== TOM1-like protein 2 isoform 3 (TOM1L2), Sus scrofa [A0A287BAN7] ==

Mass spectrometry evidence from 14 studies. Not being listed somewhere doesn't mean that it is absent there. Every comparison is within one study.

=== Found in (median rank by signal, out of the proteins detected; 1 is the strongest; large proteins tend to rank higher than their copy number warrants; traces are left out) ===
* cerebral cortex [no. 400 of 4600 (1 study)]
* caudate nucleus [no. 650 of 5100 (1 study)]
* skeletal muscle [no. 1200 of 3000 (1 study)]
* pituitary gland [no. 1900 of 6400 (1 study)]
* pancreas [no. 2100 of 6900 (1 study)]
* heart left ventricle [no. 1700 of 3500 (1 study)]
* sperm [no. 1200 of 1800 (1 study)]
* kidney [no. 1800 of 3300 (1 study)]
* endometrium [no. 2300 of 5100 (1 study)]
* longissimus dorsi muscle [no. 2700 of 5100 (1 study)]
* lung [no. 2700 of 4600 (1 study)]
* lung [no. 3200 of 6100 (1 study)]
* pancreatic ductal organoids [no. 3800 of 8300 (1 study)]
* anterior pituitary cells [no. 3800 of 6400 (1 study)]
* liver [no. 3900 of 5600 (1 study)]